# Xenopus tropicalis keratin-3, type I cytoskeletal 51 kDa-like (LOC116407951)

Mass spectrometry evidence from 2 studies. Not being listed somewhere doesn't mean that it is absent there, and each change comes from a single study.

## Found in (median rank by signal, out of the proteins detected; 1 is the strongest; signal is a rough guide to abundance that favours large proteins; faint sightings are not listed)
  toe tip | rank 18 of 2300 (1 study)
  stratum corneum | rank 12 of 290 (1 study)
  toe tip with claw | rank 92 of 2100 (1 study)
  back skin | rank 260 of 2100 (1 study)

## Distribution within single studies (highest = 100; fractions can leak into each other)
  toe tip 100, toe tip with claw 18, back skin 4

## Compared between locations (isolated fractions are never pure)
  Xenopus tropicalis | clawless outer toe tips vs back skin | 14x higher (n=3)
  Xenopus tropicalis | clawed inner toe tips vs back skin | 3.3x higher (n=3)